Proteome of Taenia hydatigena larval cysts (Cysticercus tenuicollis) from sheep mesentery

Taenia hydatigena is a dog tapeworm whose larval stage, a fluid-filled cyst called Cysticercus tenuicollis, develops on the mesentery and liver surface of sheep, goats and pigs. Cysts were taken from slaughtered sheep, and each was cut into the scolex (the future head of the adult worm) and the remaining bladder wall; material from both parts is combined here. Because no genome is available for this species, its proteins were identified by matching to sequences from related Taenia species.

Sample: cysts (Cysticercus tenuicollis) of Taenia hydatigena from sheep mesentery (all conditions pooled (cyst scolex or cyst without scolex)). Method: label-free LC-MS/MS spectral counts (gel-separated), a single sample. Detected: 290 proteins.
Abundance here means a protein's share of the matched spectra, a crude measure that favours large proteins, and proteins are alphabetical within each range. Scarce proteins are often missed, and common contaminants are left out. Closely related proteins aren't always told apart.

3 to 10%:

| Symbol | Accession | Protein name |
| --- | --- | --- |
| TcWFU_004686 | A0ABR4Q7W2 | phosphoenolpyruvate carboxykinase (GTP) |
| TcWFU_010237 | A0ABR4QU26 | Paramyosin |

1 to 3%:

| Gene name | Accession | Name |
| --- | --- | --- |
| TASK_LOCUS1222 | A0A0R3VV32 | Tubulin beta chain |
| TASK_LOCUS2055 | A0A0R3VXB0 | Enolase |
| TASK_LOCUS3812 | A0A0R3W211 | Glyceraldehyde-3-phosphate dehydrogenase |
| TASK_LOCUS3912 | A0A158R7I3 | Filamin-A |
| TASK_LOCUS4165 | A0A3P6QK85 | non-specific serine/threonine protein kinase |
| TASK_LOCUS5876 | A0A0R3W6N5 | Tubulin alpha chain |
| TASK_LOCUS8667 | A0A0R3WD41 | Paramyosin |
| TASK_LOCUS8837 | A0A0R3WDJ2 | Heat shock protein 70 |
| TASK_LOCUS9529 | A0A0R3WF90 | 14_3_3 domain-containing protein |
| TcWFU_000343 | A0ABR4QNV4 | Fructose-bisphosphate aldolase |
| TcWFU_000407 | A0ABR4QF22 | Collagen IV NC1 domain-containing protein |
| TcWFU_001143 | A0ABR4QJZ7 | Filamin-A |
| TcWFU_001393 | A0ABR4QQL5 | Spectrin beta chain |
| TcWFU_002149 | A0ABR4PZH9 | Actin cytoplasmic 2 |
| TcWFU_002412 | A0ABR4QCQ8 | Alpha-1,4 glucan phosphorylase |
| TcWFU_005152 | A0ABR4QRE0 | Basement membrane-specific heparan sulfate proteoglycan core protein |
| TcWFU_008185 | A0ABR4QHQ2 | Spectrin alpha chain |
| TcWFU_009611 | A0ABR4Q285 | Malate dehydrogenase, cytoplasmic |

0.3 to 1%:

| Gene | Accession | Protein name |
| --- | --- | --- |
| A0A161IHX2 | A0A161IHX2 | Endophilin B1 |
| TASK_LOCUS106 | A0A0R3VSH0 | FERM domain-containing protein |
| TASK_LOCUS1077 | A0A0R3VUR0 | DUF4139 domain-containing protein |
| TASK_LOCUS1166 | A0A0R3VUY6 | Aldo_ket_red domain-containing protein |
| TASK_LOCUS1496 | A0A0R3VVR9 | transketolase |
| TASK_LOCUS1785 | A0A0R3VWJ0 | Phosphoglycerate kinase |
| TASK_LOCUS1793 | A0A0R3VWJ8 | Leuk-A4-hydro_C domain-containing protein |
| TASK_LOCUS21 | A0A0R3VSA4 | Titin |
| TASK_LOCUS2129 | A0A0R3VXI4 | Transgelin |
| TASK_LOCUS318 | A0A0R3VSY9 | FAS1 domain-containing protein |
| TASK_LOCUS323 | A0A0R3VSZ4 | AB hydrolase-1 domain-containing protein |
| TASK_LOCUS3297 | A0A158R773 | Calpain-A |
| TASK_LOCUS3413 | A0A0R3W127 | P-type domain-containing protein |
| TASK_LOCUS3422 | A0A0R3W133 | Collagen IV NC1 domain-containing protein |
| TASK_LOCUS373 | A0A0R3VT33 | Perilipin-5 |
| TASK_LOCUS3985 | A0A158R7J9 | Fibrillar collagen NC1 domain-containing protein |
| TASK_LOCUS4243 | A0A0R3W2Z5 | Myoferlin |
| TASK_LOCUS4414 | A0A158R7U9 | Glycogen debranching enzyme |
| TASK_LOCUS4443 | A0A0R3W3E9 | phosphoglycerate mutase (2,3-diphosphoglycerate-dependent) |
| TASK_LOCUS4485 | A0A0R3W3I8 | vesicle-fusing ATPase |
| TASK_LOCUS4597 | A0A0R3W3S2 | Tr-type G domain-containing protein |
| TASK_LOCUS4744 | A0A0R3W435 | Heat shock protein |
| TASK_LOCUS5746 | A0A158R8M6 | ANK_REP_REGION domain-containing protein |
| TASK_LOCUS6160 | A0A0R3W7B6 | Annexin |
| TASK_LOCUS6269 | A0A0R3W7K9 | 3-oxoacyl-[acyl-carrier-protein] reductase |
| TASK_LOCUS6278 | A0A0R3W7L6 | Thioredoxin peroxidase |
| TASK_LOCUS6728 | A0A0R3W8M7 | Basement membrane-specific heparan sulfate proteoglycan core protein |
| TASK_LOCUS6961 | A0A0R3W962 | 1,4-alpha-glucan branching enzyme |
| TASK_LOCUS7166 | A0A0R3W9M4 | Phosphoglucomutase-2 |
| TASK_LOCUS7280 | A0A0R3W9W3 | VWFC domain-containing protein |
| TASK_LOCUS8340 | A0A0R3WCB6 | Malic enzyme |
| TASK_LOCUS8666 | A0A0R3WD40 | Peptidyl-prolyl cis-trans isomerase |
| TASK_LOCUS9110 | A0A0R3WE77 | 14_3_3 domain-containing protein |
| TASK_LOCUS9289 | A0A3P6RFG9 | UDP-N-acetylglucosamine 4-epimerase |
| TASK_LOCUS9706 | A0A0R3WFR2 | Aldo_ket_red domain-containing protein |
| TASK_LOCUS9844 | A0A0R3WG50 | Ornithine aminotransferase |
| TcWFU_000557 | A0ABR4QJR7 | Adenylosuccinate synthetase |
| TcWFU_000914 | A0ABR4QGG6 | Glucose-6-phosphate 1-dehydrogenase |
| TcWFU_001147 | A0ABR4QAA6 | Aldo-keto reductase family 1 member B1 |
| TcWFU_001166 | A0ABR4QJM0 | Twitchin |
| TcWFU_001225 | A0ABR4Q8Q1 | Ankyrin-3 |
| TcWFU_001859 | A0ABR4QJE2 | Uncharacterized protein |
| TcWFU_002637 | A0ABR4Q7U8 | Tropomyosin |
| TcWFU_003897 | A0ABR4Q3N1 | Lethal giant larvae homologue 2 domain-containing protein |
| TcWFU_004277 | A0ABR4QQT5 | Hillarin |
| TcWFU_004694 | A0ABR4QRE8 | UTP--glucose-1-phosphate uridylyltransferase |
| TcWFU_004820 | A0ABR4QDN9 | Succinate dehydrogenase [ubiquinone] flavoprotein subunit, mitochondrial |
| TcWFU_005305 | A0ABR4QSQ2 | Severin |
| TcWFU_005438 | A0ABR4QGQ5 | Small heat shock protein p36 |
| TcWFU_005565 | A0ABR4QH75 | glycogenin glucosyltransferase |
| TcWFU_006092 | A0ABR4QEV5 | Actin |
| TcWFU_006352 | A0ABR4Q0Z7 | Sarcoplasmic calcium-binding protein |
| TcWFU_006546 | A0ABR4Q5T2 | Four and a half LIM domain protein 2 |
| TcWFU_006809 | A0ABR4QB38 | Rho GDP-dissociation inhibitor 2 |
| TcWFU_007501 | A0ABR4QM11 | Tropomyosin |
| TcWFU_007601 | A0ABR4Q459 | Synaptic vesicle membrane protein VAT-1 homolog-like |
| TcWFU_007616 | A0ABR4Q9E7 | Glucose-6-phosphate isomerase |
| TcWFU_007760 | A0ABR4QE80 | Alpha-1,4 glucan phosphorylase |
| TcWFU_007786 | A0ABR4QE06 | Myosin-11 |
| TcWFU_007997 | A0ABR4QI60 | Annexin A3 |
| TcWFU_008344 | A0ABR4QEJ7 | Tegumental protein |
| TcWFU_009262 | A0ABR4QNE9 | Collagen alpha-2 I chain |
| TcWFU_009806 | A0ABR4QKB5 | Myosin regulatory light chain A smooth adductor muscle |
| TcWFU_009919 | A0ABR4QJ76 | Major vault protein |
| TcWFU_010478 | A0ABR4QNV3 | Heat shock protein 70 |

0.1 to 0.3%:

| Gene | Accession | Name |
| --- | --- | --- |
| A0A0R3VW67 | A0A0R3VW67 | L-lactate dehydrogenase |
| ef1a | E4WL11 | Elongation factor 1 alpha |
| pepck | D2U5C7 | phosphoenolpyruvate carboxykinase (GTP) |
| TASK_LOCUS10247 | A0A3P6QW30 | GST C-terminal domain-containing protein |
| TASK_LOCUS1181 | A0A3P6PU31 | PH domain-containing protein |
| TASK_LOCUS1354 | A0A0R3VVE4 | Glutamate dehydrogenase |
| TASK_LOCUS1553 | A0A0R3VVW6 | Obg-like ATPase 1 |
| TASK_LOCUS165 | A0A0R3VSL6 | FABP domain-containing protein |
| TASK_LOCUS1771 | A0A0R3VWH6 | Heat shock protein 70 |
| TASK_LOCUS1820 | A0A0R3VWM5 | phosphoenolpyruvate carboxykinase (GTP) |
| TASK_LOCUS1954 | A0A0R3VX09 | Protein disulfide-isomerase |
| TASK_LOCUS250 | A0A0R3VST6 | Fimbrin |
| TASK_LOCUS2510 | A0A0R3VYL5 | GTP-binding nuclear protein |
| TASK_LOCUS2959 | A0A3P6PB52 | Peptidase_M1 domain-containing protein |
| TASK_LOCUS328 | A0A0R3VSZ7 | Aspartyl aminopeptidase |
| TASK_LOCUS3330 | A0A0R3W0V9 | L-lactate dehydrogenase |
| TASK_LOCUS3456 | A0A3P6PWN5 | EF-hand domain-containing protein |
| TASK_LOCUS3502 | A0A0R3W1A5 | Dipeptidyl peptidase 3 |
| TASK_LOCUS3587 | A0A0R3W1H4 | Beta-hexosaminidase |
| TASK_LOCUS3669 | A0A0R3W1P3 | Fibrillar collagen NC1 domain-containing protein |
| TASK_LOCUS3672 | A0A0R3W1P6 | Heat shock protein 60 |
| TASK_LOCUS3706 | A0A158R7E7 | ANK_REP_REGION domain-containing protein |
| TASK_LOCUS3796 | A0A0R3W1Z7 | fumarate hydratase |
| TASK_LOCUS4047 | A0A0R3W2J4 | Cell adhesion molecule-related/down-regulated by oncogenes |
| TASK_LOCUS4124 | A0A0R3W2P8 | Fn3_like domain-containing protein |
| TASK_LOCUS4202 | A0A0R3W2W2 | Purine nucleoside phosphorylase |
| TASK_LOCUS4230 | A0A0R3W2Y4 | Fibrillar collagen NC1 domain-containing protein |
| TASK_LOCUS4235 | A0A0R3W2Y8 | FAS1 domain-containing protein |
| TASK_LOCUS4435 | A0A158R7V3 | Titin |
| TASK_LOCUS5020 | A0A158R892 | Microtubule-associated protein futsch |
| TASK_LOCUS5025 | A0A158R893 | Peroxidase |
| TASK_LOCUS5142 | A0A158R8C1 | Filamin-A |
| TASK_LOCUS5371 | A0A0R3W5H4 | glutathione transferase |
| TASK_LOCUS5417 | A0A0R3W5L4 | Methyltransf_11 domain-containing protein |
| TASK_LOCUS5518 | A0A158R8I3 | Paramyosin |
| TASK_LOCUS5644 | A0A3P6QS60 | Annexin |
| TASK_LOCUS5892 | A0A0R3W6P8 | Proteasome subunit alpha type |
| TASK_LOCUS5957 | A0A0R3W6V5 | inorganic diphosphatase |
| TASK_LOCUS5960 | A0A0R3W6V8 | Dynein light chain |
| TASK_LOCUS6001 | A0A0R3W6Y9 | carbonyl reductase (NADPH) |
| TASK_LOCUS6035 | A0A158R8S6 | Glucose-6-phosphate isomerase |
| TASK_LOCUS6102 | A0A0R3W769 | LLGL domain-containing protein |
| TASK_LOCUS6855 | A0A0R3W8X6 | Aspartate--tRNA ligase, cytoplasmic |
| TASK_LOCUS7110 | A0A0R3W9I1 | Beta-galactosidase |
| TASK_LOCUS7141 | A0A158R9E9 | mitogen-activated protein kinase |
| TASK_LOCUS7227 | A0A3P6PM80 | Aspartate aminotransferase, mitochondrial |
| TASK_LOCUS7460 | A0A0R3WAA1 | 14_3_3 domain-containing protein |
| TASK_LOCUS7468 | A0A0R3WAA7 | Aldolase_II domain-containing protein |
| TASK_LOCUS7532 | A0A0R3WAG0 | LAM_G_DOMAIN domain-containing protein |
| TASK_LOCUS7601 | A0A158R9Q3 | glutathione transferase |
| TASK_LOCUS7622 | A0A0R3WAN0 | Rab GDP dissociation inhibitor |
| TASK_LOCUS7905 | A0A0R3WBA2 | Tubulin beta chain |
| TASK_LOCUS7960 | A0A158R9X6 | Dynein light chain |
| TASK_LOCUS7962 | A0A0R3WBE7 | Dynein light chain |
| TASK_LOCUS8087 | A0A0R3WBQ6 | FYVE-type domain-containing protein |
| TASK_LOCUS8174 | A0A0R3WBY1 | ADF-H domain-containing protein |
| TASK_LOCUS8253 | A0A0R3WC44 | Phosphatidylinositol transfer protein alpha |
| TASK_LOCUS8331 | A0A0R3WCA9 | Pyruvate dehydrogenase E1 component subunit alpha |
| TASK_LOCUS843 | A0A0R3VU71 | Prolyl endopeptidase |
| TASK_LOCUS8580 | A0A0R3WCX2 | Inosine-5'-monophosphate dehydrogenase |
| TASK_LOCUS873 | A0A0R3VU95 | BRCT domain-containing protein |
| TASK_LOCUS8771 | A0A0R3WDD2 | Tubulin alpha chain |
| TASK_LOCUS8785 | A0A0R3WDE4 | Gelsolin-like domain-containing protein |
| TASK_LOCUS8833 | A0A0R3WDI8 | Protein disulfide-isomerase |
| TASK_LOCUS8854 | A0A158RAA9 | Ras-related protein Rab-5C |
| TASK_LOCUS8901 | A0A0R3WDP8 | Triosephosphate isomerase |
| TASK_LOCUS8937 | A0A0R3WDT2 | Spectrin alpha chain |
| TASK_LOCUS8988 | A0A0R3WDX4 | Asparagine--tRNA ligase, cytoplasmic |
| TASK_LOCUS9043 | A0A0R3WE21 | Annexin |
| TASK_LOCUS9050 | A0A0R3WE27 | Tropomodulin |
| TASK_LOCUS9119 | A0A0R3WE86 | Stress-70 protein, mitochondrial |
| TASK_LOCUS9323 | A0A3P6Q306 | Serpin domain-containing protein |
| TASK_LOCUS9414 | A0A0R3WEZ7 | 14_3_3 domain-containing protein |
| TASK_LOCUS943 | A0A0R3VUE8 | cAMP-dependent protein kinase type II regulatory subunit |
| TASK_LOCUS9680 | A0A0R3WFN6 | F-actin-capping protein subunit beta |
| TASK_LOCUS9884 | A0A0R3WG90 | Uncharacterized protein |
| TASK_LOCUS9909 | A0A0R3WGB5 | glutathione transferase |
| TcWFU_000311 | A0ABR4QNM0 | Class II aldolase/adducin N-terminal domain-containing protein |
| TcWFU_000460 | A0ABR4QJD0 | Chloride intracellular channel protein 5 |
| TcWFU_000645 | A0ABR4QN51 | Cytosolic purine 5'-nucleotidase |
| TcWFU_000855 | A0ABR4Q3G3 | Hsp90 co-chaperone Cdc37 |
| TcWFU_001174 | A0ABR4QNE2 | Persulfide dioxygenase ETHE1 mitochondrial |
| TcWFU_001629 | A0ABR4QJL9 | phosphoglucomutase (alpha-D-glucose-1,6-bisphosphate-dependent) |
| TcWFU_001800 | A0ABR4Q7Y5 | Acetyltransferase component of pyruvate dehydrogenase complex |
| TcWFU_001954 | A0ABR4Q7W9 | fructose-bisphosphatase |
| TcWFU_002147 | A0ABR4Q2U4 | Succinate dehydrogenase [ubiquinone] iron-sulfur subunit, mitochondrial |
| TcWFU_002243 | A0ABR4QAN2 | EF-hand domain-containing protein |
| TcWFU_002481 | A0ABR4PZI1 | Histone H4 |
| TcWFU_002909 | A0ABR4QJM3 | Kinesin-like protein |
| TcWFU_002959 | A0ABR4QD43 | NADP-dependent malic enzyme |
| TcWFU_003014 | A0ABR4QD19 | Delta-aminolevulinic acid dehydratase |
| TcWFU_003015 | A0ABR4QKH1 | Transgelin |
| TcWFU_003120 | A0ABR4Q8Y8 | Thioredoxin |
| TcWFU_003337 | A0ABR4QQB0 | Tropinone reductase 1 |
| TcWFU_003501 | A0ABR4QG37 | Alpha-actinin |
| TcWFU_003551 | A0ABR4QQH3 | Transforming growth factor-beta-induced protein ig-h3 |
| TcWFU_003698 | A0ABR4Q4I2 | Uncharacterized protein |
| TcWFU_003815 | A0ABR4QGC5 | Ubiquitin-conjugating enzyme E2 N |
| TcWFU_004026 | A0ABR4QQ91 | Uncharacterized protein |
| TcWFU_004147 | A0ABR4QK58 | E1 ubiquitin-activating enzyme |
| TcWFU_004175 | A0ABR4QQD0 | 1-phosphatidylinositol 4-kinase |
| TcWFU_004182 | A0ABR4Q869 | Transgelin |
| TcWFU_004428 | A0ABR4QL21 | ATP synthase subunit alpha |
| TcWFU_004522 | A0ABR4Q1Q3 | Aldehyde dehydrogenase X mitochondrial |
| TcWFU_004602 | A0ABR4Q3P8 | Myosin heavy chain striated muscle |
| TcWFU_004659 | A0ABR4QL57 | Calpain |
| TcWFU_004718 | A0ABR4QR73 | Alpha-actinin sarcomeric |
| TcWFU_004985 | A0ABR4QL91 | Collagen alpha-1 XV chain |
| TcWFU_005100 | A0ABR4Q3Y0 | Tubulin polymerization-promoting protein |
| TcWFU_005120 | A0ABR4Q2J3 | Nucleoside diphosphate kinase |
| TcWFU_005367 | A0ABR4Q1C7 | N-acyl-aliphatic-L-amino acid amidohydrolase |
| TcWFU_005426 | A0ABR4QR63 | Uncharacterized protein |
| TcWFU_005521 | A0ABR4QR00 | Talin-2 |
| TcWFU_005724 | A0ABR4Q3U0 | Nardilysin |
| TcWFU_005733 | A0ABR4QHF3 | carbonyl reductase (NADPH) |
| TcWFU_005934 | A0ABR4QRM6 | 6-phosphogluconate dehydrogenase, decarboxylating |
| TcWFU_006009 | A0ABR4QRA9 | Ubiquitin-like domain-containing protein |
| TcWFU_006160 | A0ABR4QM79 | Laminin G domain-containing protein |
| TcWFU_006505 | A0ABR4QLM5 | Pyruvate dehydrogenase E1 component subunit beta |
| TcWFU_006726 | A0ABR4QHT7 | PDZ and LIM domain protein Zasp |
| TcWFU_006894 | A0ABR4QHR1 | Annexin |
| TcWFU_007114 | A0ABR4Q5Q6 | threonine--tRNA ligase |
| TcWFU_007361 | A0ABR4Q9N9 | Titin |
| TcWFU_007592 | A0ABR4QM68 | Tubulin beta chain |
| TcWFU_007598 | A0ABR4QM26 | Leukotriene A-4 hydrolase |
| TcWFU_007642 | A0ABR4Q0I3 | ATP-dependent 6-phosphofructokinase |
| TcWFU_007793 | A0ABR4QS61 | Filamin-A |
| TcWFU_007845 | A0ABR4QSC2 | Calumenin-B |
| TcWFU_007910 | A0ABR4QM48 | dihydropyrimidinase |
| TcWFU_007963 | A0ABR4PZW8 | Annexin |
| TcWFU_008000 | A0ABR4Q3T1 | Serine/threonine-protein phosphatase |
| TcWFU_008025 | A0ABR4Q243 | 3'(2'),5'-bisphosphate nucleotidase 1 |
| TcWFU_008045 | A0ABR4QA63 | SPARC/Testican calcium-binding domain-containing protein |
| TcWFU_008233 | A0ABR4QID4 | Adenylate kinase |
| TcWFU_008273 | A0ABR4Q9T3 | Ubiquitin-conjugating enzyme E2 variant 2 |
| TcWFU_008333 | A0ABR4Q8V2 | Stress-induced-phosphoprotein 1 |
| TcWFU_008619 | A0ABR4QIR2 | Clathrin heavy chain |
| TcWFU_008940 | A0ABR4QC47 | Fascin-2 |
| TcWFU_008951 | A0ABR4QTA8 | ATP synthase subunit beta |
| TcWFU_008989 | A0ABR4QHY0 | Tubulin beta chain |
| TcWFU_009060 | A0ABR4Q536 | Collagen-like protein 2 |
| TcWFU_009138 | A0ABR4QTY7 | Galactose mutarotase |
| TcWFU_009177 | A0ABR4QEW0 | GDP-L-fucose synthase |
| TcWFU_009194 | A0ABR4QIP3 | ADP-ribosylation factor |
| TcWFU_009199 | A0ABR4QEM1 | Basement membrane-specific heparan sulfate proteoglycan core protein |
| TcWFU_009228 | A0ABR4Q3P6 | Ras-related protein Rab-11B |
| TcWFU_009269 | A0ABR4QTK6 | Haloacid dehalogenase-like hydrolase domain-containing 5 |
| TcWFU_009499 | A0ABR4QIJ7 | Calcium-binding protein 39-like |
| TcWFU_009680 | A0ABR4QF43 | Beta-ureidopropionase |
| TcWFU_009948 | A0ABR4QIZ0 | Annexin A13 |
| TcWFU_010089 | A0ABR4Q856 | Adenosylhomocysteinase |
| TcWFU_010248 | A0ABR4Q6I6 | Hydatid disease diagnostic antigen P-29 |
| TcWFU_010448 | A0ABR4QNE3 | Small ribosomal subunit protein uS2 |

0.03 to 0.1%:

| Gene name | Protein id | Protein |
| --- | --- | --- |
| A0A158R9C6 | A0A158R9C6 | Aldo_ket_red domain-containing protein |
| A0A158R9H0 | A0A158R9H0 | Galactose-1-phosphate uridylyltransferase |
| TASK_LOCUS10252 | A0A0R3WHA8 | Kynureninase |
| TASK_LOCUS1819 | A0A0R3VWM4 | Actin-related protein 3 |
| TASK_LOCUS2318 | A0A0R3VY23 | ERAP1_C domain-containing protein |
| TASK_LOCUS2499 | A0A0R3VYK4 | Transaldolase |
| TASK_LOCUS3421 | A0A158R7A0 | Collagen alpha-1(IV) chain |
| TASK_LOCUS3957 | A0A0R3W2C6 | Glutathione transferase |
| TASK_LOCUS4044 | A0A158R7L3 | Yippee domain-containing protein |
| TASK_LOCUS4273 | A0A0R3W319 | Endoplasmic reticulum chaperone BIP |
| TASK_LOCUS4709 | A0A0R3W406 | LIM domain protein |
| TASK_LOCUS505 | A0A0R3VTE7 | TGc domain-containing protein |
| TASK_LOCUS5139 | A0A0R3W4Y0 | Glucosidase II subunit alpha |
| TASK_LOCUS523 | A0A158R6M4 | WD_REPEATS_REGION domain-containing protein |
| TASK_LOCUS5314 | A0A0R3W5C6 | Adenylosuccinate synthetase |
| TASK_LOCUS5450 | A0A158R8H0 | Microtubule-associated protein RP/EB family member 1 |
| TASK_LOCUS5487 | A0A3P6PZ15 | Paramyosin |
| TASK_LOCUS601 | A0A158R6P0 | A-kinase anchor protein 2-like |
| TASK_LOCUS7019 | A0A0R3W9A6 | Syntaxin binding protein 1 |
| TASK_LOCUS7250 | A0A0R3W9U1 | Polyadenylate-binding protein |
| TASK_LOCUS7892 | A0A0R3WB91 | PDZ domain-containing protein |
| TASK_LOCUS8352 | A0A158RA37 | Malic enzyme |
| TASK_LOCUS8585 | A0A0R3WCX5 | ZU5 domain-containing protein |
| TASK_LOCUS9011 | A0A0R3WDZ3 | UPF0047 protein YjbQ |
| TASK_LOCUS9846 | A0A0R3WG52 | Aldo_ket_red domain-containing protein |
| TcWFU_000740 | A0ABR4QFM1 | Profilin |
| TcWFU_001260 | A0ABR4QNZ2 | Cysteine and glycine-rich protein 2 |
| TcWFU_001938 | A0ABR4QCV5 | hydroxyacylglutathione hydrolase |
| TcWFU_001978 | A0ABR4QLB8 | Endoplasmin |
| TcWFU_002037 | A0ABR4Q727 | Endoglycoceramidase |
| TcWFU_002351 | A0ABR4Q924 | Synaptotagmin-like protein 4 |
| TcWFU_002765 | A0ABR4Q5K1 | Indoleamine 23-dioxygenase 1 |
| TcWFU_003254 | A0ABR4QGG8 | Importin N-terminal domain-containing protein |
| TcWFU_003717 | A0ABR4QGR7 | Protein dj-1beta |
| TcWFU_003751 | A0ABR4QKJ7 | Protein arginine N-methyltransferase 1 |
| TcWFU_003762 | A0ABR4Q6M7 | RNA helicase |
| TcWFU_004635 | A0ABR4Q704 | Importin-5 |
| TcWFU_004849 | A0ABR4Q964 | Glycogen debranching enzyme |
| TcWFU_005134 | A0ABR4QDP1 | L-threonine 3-dehydrogenase mitochondrial |
| TcWFU_005255 | A0ABR4Q6A4 | Carbonic anhydrase |
| TcWFU_005329 | A0ABR4Q500 | Serine/threonine-protein phosphatase |
| TcWFU_005382 | A0ABR4QR15 | Malate dehydrogenase |
| TcWFU_005394 | A0ABR4Q3E4 | Ras-related protein Rab-27A |
| TcWFU_006065 | A0ABR4QHT8 | dynamin GTPase |
| TcWFU_006673 | A0ABR4Q9K7 | Superoxide dismutase |
| TcWFU_006870 | A0ABR4QED0 | Four and a half LIM domain protein 2 |
| TcWFU_007814 | A0ABR4QIH8 | Elongation factor 1-gamma |
| TcWFU_008043 | A0ABR4QUE5 | Tegument antigen |
| TcWFU_008864 | A0ABR4QIP1 | Echinoderm microtubule-associated protein-like 1 |
| TcWFU_009413 | A0ABR4Q642 | Serine/threonine-protein phosphatase 2A 65 kDa regulatory subunit A alpha isoform |
| TcWFU_009753 | A0ABR4QIV0 | transketolase |
| TcWFU_009778 | A0ABR4QF17 | Ras-related protein Rab-2A |

Muscle and cytoskeletal proteins lead the list, including paramyosin, spectrin, filamin, actin and tropomyosin, together with basement membrane heparan sulfate proteoglycan and collagen IV domain proteins of the cyst wall. High phosphoenolpyruvate carboxykinase and abundant glycogen phosphorylase, branching and debranching enzymes fit the glycogen-fuelled, largely anaerobic energy metabolism typical of cestodes. Names come from orthologues in other Taenia species, so some assignments may be approximate.